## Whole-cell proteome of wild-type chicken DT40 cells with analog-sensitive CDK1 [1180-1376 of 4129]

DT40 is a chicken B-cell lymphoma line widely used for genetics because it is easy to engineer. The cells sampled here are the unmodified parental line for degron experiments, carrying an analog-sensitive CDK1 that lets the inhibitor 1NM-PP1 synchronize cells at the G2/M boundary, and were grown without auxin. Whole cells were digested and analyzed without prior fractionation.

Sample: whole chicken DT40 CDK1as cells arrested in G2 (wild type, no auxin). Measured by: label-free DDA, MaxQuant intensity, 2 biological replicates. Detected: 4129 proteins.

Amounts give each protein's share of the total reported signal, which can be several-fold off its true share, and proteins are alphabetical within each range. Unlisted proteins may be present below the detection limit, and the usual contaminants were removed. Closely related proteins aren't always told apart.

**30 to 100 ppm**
Translation elongation factor IF5A C-terminal domain-containing protein (A0A8V0X4V2); GIT ArfGAP 2 (A0A8V0ZMJ5); palmitoyl-CoA hydrolase (ACOT8); Albumin (ALB); AP-1 complex subunit mu-1 (AP1M1); Adaptor related protein complex 3 subunit delta 1 (AP3D1); ADP ribosylation factor guanine nucleotide exchange factor 2 (ARFGEF2); Rho GDP dissociation inhibitor beta (ARHGDIB); RBR-type E3 ubiquitin transferase (ARIH1); Actin-related protein 2/3 complex subunit (ARPC1A); Sodium/potassium-transporting ATPase subunit beta-3 (ATP1B3); ATP synthase F1 subunit delta (ATP5D); V-type proton ATPase subunit B (ATP6V1B).
Bromodomain adjacent to zinc finger domain 1B (BAZ1B); Calcium binding protein 39 (CAB39); Calmodulin (CALM); Calcium/calmodulin-dependent protein kinase type II delta chain (CAMK2D); G2/mitotic-specific cyclin-B3 (CCNB3); Cell division cycle 2-like 1 (PITSLRE proteins) (CDC2L1); Parafibromin (CDC73); Calcium homeostasis endoplasmic reticulum protein (CHERP); CDGSH iron-sulfur domain-containing protein 2 (CISD2); Cyclin-dependent kinases regulatory subunit (CKS1B); Caseinolytic mitochondrial matrix peptidase chaperone subunit (CLPX); CCR4-NOT transcription complex subunit 10 (CNOT10); Cytochrome c oxidase subunit 6C (COX6C).
Cytokine receptor like factor 3 (CRLF3); Cysteine and glycine-rich protein 1 (CSRP1); Transcriptional repressor CTCF (CTCF); Cystathionine gamma-lyase (CTH); CTR9 homolog, Paf1/RNA polymerase II complex component (CTR9); Cullin 4B (CUL4B); Cytochrome P450 family 20 subfamily A member 1 (CYP20A1); non-specific serine/threonine protein kinase (DAPK1); DLG associated protein 5 (DLGAP5); Dihydrolipoyllysine-residue succinyltransferase component of 2-oxoglutarate dehydrogenase complex, mitochondrial (DLST); DnaJ heat shock protein family (Hsp40) member C9 (DNAJC9); dynamin GTPase (DNM1); Dynein cytoplasmic 1 intermediate chain 2 (DYNC1I2).
Polycomb protein EED (EED); Elongation factor like GTPase 1 (EFL1); Translation initiation factor eIF-2B subunit delta (EIF2B4); Eukaryotic translation initiation factor 4 gamma 3 (EIF4G3); ER membrane protein complex subunit 1 (EMC1); Protein 4.1 (EPB41); Endoplasmic reticulum resident protein 29 (ERP29); Electron transfer flavoprotein-ubiquinone oxidoreductase (ETFDH); Exosome component 2 (EXOSC2); Exosome complex component RRP45 (EXOSC9); Fas associated factor family member 2 (FAF2); Family with sequence similarity 129 member A (FAM129A); FMR1 autosomal homolog 1 (FXR1).
Glutamate--cysteine ligase (GCLC); GCS light chain (GCLM); Glomulin, FKBP associated protein (GLMN); GDP-mannose pyrophosphorylase B (GMPPB); Glycerol-3-phosphate dehydrogenase (GPD1L); Glutathione synthetase (GSS); G2 and S-phase expressed 1 (GTSE1); Delta-aminolevulinic acid dehydratase (HDHD3); HEAT repeat containing 3 (HEATR3); HIG1 hypoxia inducible domain family member 1C (HIGD1C); Adenosine 5-monophosphoramidase HINT1 (HINT2); Heterochromatin protein 1-binding protein 3 (HP1BP3); 17-beta-hydroxysteroid dehydrogenase type IV (HSD17B4).
Hydroxysteroid 17-beta dehydrogenase 7 (HSD17B7); Isoleucine--tRNA ligase, mitochondrial (IARS2); IKAROS family zinc finger 3 (IKZF3); protein-serine/threonine phosphatase (ILKAP); IMP U3 small nucleolar ribonucleoprotein 3 (IMP3); Integrator complex subunit 1 (INTS1); Integrator complex subunit 3 (INTS3); Lysine-specific histone demethylase (KDM1A); Importin subunit alpha (KPNA3); KRR1 small subunit processome component (KRR1); Laminin subunit gamma 1 (LAMC1); La ribonucleoprotein 4B (LARP4B); Delta(14)-sterol reductase LBR (LBR).
Mitochondrial proton/calcium exchanger protein (LETM1); DNA ligase (LIG3); Lipase maturation factor 2 (LMF2); Cytochrome c oxidase subunit 5B, mitochondrial (LOC107049545); THO complex 6 (LOC121108727); Cytochrome c oxidase subunit 6B1 (LOC121108888); Arf-GAP with coiled-coil, ANK repeat and PH domain-containing protein (LOC776173); H(+)-transporting two-sector ATPase (LOC776719); LDL receptor related protein associated protein 1 (LRPAP1); Leucine rich repeat containing 47 (LRRC47); Acyl-protein thioesterase 1 (LYPLA1); Protein MAK16 homolog (MAK16); Alpha-mannosidase (MAN2A1).
Microtubule associated protein 1S (MAP1S); Large ribosomal subunit protein mL37 (MRPL37); Large ribosomal subunit protein mL38 (MRPL38); Mitochondrial ribosomal protein L39 (MRPL39); Mitochondrial ribosomal protein S2 (MRPS2); Mitochondrial ribosomal protein S9 (MRPS9); Methylsterol monooxygenase 1 (MSMO1); ATP synthase F(0) complex subunit 8 (MT-ATP8); Cytochrome c oxidase subunit 1 (MT-CO1); Transcription termination factor 3, mitochondrial (MTERF3); Mitochondrial poly(A) polymerase (MTPAP); Myosin regulatory light chain 2, smooth muscle minor isoform (MYL12B); Myosin IC (MYO1C).
NBAS subunit of NRZ tethering complex (NBAS); NADH dehydrogenase [ubiquinone] 1 alpha subcomplex subunit 13 (NDUFA13); NADH dehydrogenase [ubiquinone] 1 beta subcomplex subunit 6 (NDUFB6); Negative elongation factor complex member B (NELFB); Negative elongation factor complex member C/D (NELFCD); Notchless protein homolog 1 (NLE1); Nucleolar protein 11 (NOL11); N-ribosyldihydronicotinamide:quinone reductase 2 (NQO2); NOP2/Sun RNA methyltransferase 5 (NSUN5); Cytosolic Fe-S cluster assembly factor NUBP2 (NUBP2); Nucleoporin 37 (NUP37); Nucleoporin 50 (NUP50); O-acyl-ADP-ribose deacylase 1 (OARD1).
Poly(A) polymerase (PAPOLB); Programmed cell death 6 (PDCD6); Prefoldin subunit 5 (PFDN5); Phosphoglucomutase 2 (PGM2); protein kinase C (PKN2); Prealbumin-like fold domain-containing protein (PM5); NADPH--cytochrome P450 reductase (POR); Protein phosphatase 1G (PPM1G); Protoporphyrinogen oxidase (PPOX); Protein phosphatase 2 regulatory subunit Bepsilon (PPP2R5E); Protein phosphatase 4 regulatory subunit 1 (PPP4R1); SMEK homolog 1 (PPP4R3A); Serine/threonine-protein phosphatase (PPP6C).
Protein phosphatase 6 regulatory subunit 2 (PPP6R2); Serine/threonine-protein phosphatase 6 regulatory subunit 3 (PPP6R3); DNA primase large subunit (PRIM2); cAMP-dependent protein kinase type II-alpha regulatory subunit (PRKAR2A); U4/U6 small nuclear ribonucleoprotein Prp3 (PRPF3); Lens epithelium-derived growth factor (PSIP1); Proteasome activator subunit 4 (PSME4); Phosphoserine phosphatase (PSPH); Serine/threonine-protein phosphatase 2A activator (PTPA); Protein tyrosine phosphatase non-receptor type 23 (PTPN23); peptidyl-tRNA hydrolase (PTRH2); PWP1 homolog, endonuclein (PWP1); R3H domain and coiled-coil containing 1 (R3HCC1).
Receptor expression-enhancing protein (REEP5); Replication factor C subunit 1 (RFC1); Ras homolog family member A (RHOA); Regulator of microtubule dynamics protein 1 (RMDN1); Ribonuclease H2 subunit B (RNASEH2B); mRNA (guanine-N(7))-methyltransferase (RNMT); Ribosomal protein S6 kinase (RPS6KA3); Ras suppressor protein 1 (RSU1); Uncharacterized protein (SAFB); SAM and SH3 domain containing 3 (SASH3); Ribosome maturation protein SBDS (SBDS); Scribble planar cell polarity protein (SCRIB); SEH1 like nucleoporin (SEH1L).
Splicing factor 3b subunit 6 (SF3B6); S-phase kinase associated protein 2 (SKP2); Mitochondrial glutamate carrier 1 (SLC25A22); SWI/SNF related, matrix associated, actin dependent regulator of chromatin, subfamily e, member 1 (SMARCE1); Spermine synthase (SMS); Superoxide dismutase (SOD2); Signal peptidase complex subunit 3 (SPCS3); Serine/arginine-rich splicing factor 10 (SRSF10); Signal transducer and activator of transcription (STAT5A); dolichyl-diphosphooligosaccharide--protein glycotransferase (STT3B); Succinate--CoA ligase (SUCLA2); Succinate--CoA ligase (SUCLG1); Small ubiquitin-related modifier 1 (SUMO1).
Sad1 and UNC84 domain containing 2 (SUN2); Transcription elongation factor SPT5 (SUPT5H); threonine--tRNA ligase (TARSL2); Tubulin folding cofactor C (TBCC); Mitochondrial import inner membrane translocase subunit (TIMM8A); Transmembrane p24 trafficking protein 7 (TMED7); Thioredoxin related transmembrane protein 3 (TMX3); Transformer 2 beta homolog (TRA2B); Tripartite motif containing 28 (TRIM28); tRNA isopentenyltransferase 1 (TRIT1); TRMT1-like protein (TRMT1L); Gamma-tubulin complex component (TUBGCP2); Twinfilin-2 (TWF2).
E2 ubiquitin-conjugating enzyme (UBE2J1); Upstream binding transcription factor (UBTF); E3 UFM1-protein ligase 1 (UFL1); Cytochrome b-c1 complex subunit Rieske, mitochondrial (UQCRFS1); URB1 ribosome biogenesis homolog (URB1); ubiquitinyl hydrolase 1 (USP39); U3 small nucleolar RNA-associated protein 15 homolog (UTP15); Protein VAC14 homolog (VAC14); vesicle-fusing ATPase (VPS4B); WD repeat domain 4 (WDR4); WD repeat domain 75 (WDR75); 5'-3' exoribonuclease 2 (XRN2); Y-box binding protein 3 (YBX3).
Zinc finger protein 207 (ZNF207); Zinc finger protein 622 (ZNF622).